== Sus scrofa G3BP stress granule assembly factor 1 (G3BP1) ==

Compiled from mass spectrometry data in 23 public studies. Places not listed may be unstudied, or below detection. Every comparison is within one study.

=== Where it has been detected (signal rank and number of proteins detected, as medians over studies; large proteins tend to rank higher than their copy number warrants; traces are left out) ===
  pancreatic ductal organoids: #760 of 8300 (1 study)
  skeletal muscle: #560 of 3000 (1 study)
  cecum: #620 of 3500 (1 study)
  liver: #790 of 5600 (1 study)
  duodenum: #650 of 3500 (1 study)
  distal colon: #730 of 3200 (1 study)
  proximal colon: #770 of 3500 (1 study)
  granulosa cells: #870 of 4300 (1 study)
  pancreas: #1100 of 6500 (2 studies, 820 to 1300)
  pituitary gland: #1100 of 6400 (1 study)
  airway leukocytes: #670 of 2400 (1 study)
  ileum: #800 of 3300 (1 study)
  peripheral blood mononuclear cells: #790 of 2800 (1 study)
  lung: #980 of 4200 (2 studies, 820 to 1100)
  left ventricle: #1100 of 5000 (1 study)
  jejunum (Sus scrofa domesticus with Porcine epidemic diarrhea virus): #550 of 1300 (1 study)
  endometrium: #1100 of 5100 (1 study)
  right ventricle: #1100 of 5000 (1 study)
  anterior pituitary cells: #1400 of 6400 (1 study)
  left atrium: #1300 of 5200 (1 study)
  right atrium: #1400 of 5200 (1 study)
  jejunum: #1100 of 3500 (1 study)
  longissimus dorsi muscle: #1400 of 5100 (1 study)
  lung lower lobe: #1100 of 3200 (1 study)
  lung: #1400 of 4600 (1 study)
  lung upper lobe: #1100 of 2900 (1 study)
  stomach pylorus: #1200 of 3000 (1 study)
  stomach fundus: #1100 of 2400 (1 study)
  vocal fold: #1100 of 1600 (1 study)
  breast: #1300 of 2200 (1 study)
  artery: #1300 of 2100 (1 study)
  heart left ventricle: #2100 of 3500 (1 study)
  kidney: #2000 of 3300 (1 study)
  cerebral cortex: #2900 of 4600 (1 study)
  caudate nucleus: #3200 of 5100 (1 study)

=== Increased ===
  jejunum of 7-day-old piglets; PEDV infection vs uninfected control: 2.6x (n=7)